**APZ42_026920 60S ribosomal protein L24 in Daphnia magna**

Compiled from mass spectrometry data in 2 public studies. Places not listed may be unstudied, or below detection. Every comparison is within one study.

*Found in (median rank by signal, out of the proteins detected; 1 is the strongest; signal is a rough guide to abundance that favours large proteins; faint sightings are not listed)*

- whole body; #180 of 4400 (1 study)
- gut; #200 of 5000 (1 study)
- whole organism; #410 of 2300 (1 study)